**Drosophila melanogaster Spondin-1 (fat-spondin)**

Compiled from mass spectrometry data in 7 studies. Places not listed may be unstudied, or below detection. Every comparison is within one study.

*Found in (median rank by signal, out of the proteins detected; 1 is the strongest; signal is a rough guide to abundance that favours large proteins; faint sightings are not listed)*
* larva [#1500 of 5100 (2 studies, 1100 to 1900)]
* prepupa [#2500 of 6900 (1 study)]
* head [#3300 of 5800 (2 studies, 2900 to 3700)]
* testis [#3600 of 5700 (1 study)]

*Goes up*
* indirect flight muscles of adult Drosophila melanogaster | salm knockdown vs wild type | 2.1-fold (n=2)

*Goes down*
* dissected guts of adult male Drosophila melanogaster | P. entomophila infection (6 h) vs uninfected | 1.7-fold (n=5)
* dissected guts of adult male Drosophila melanogaster | P. entomophila infection (16 h) vs uninfected | 1.9-fold (n=5)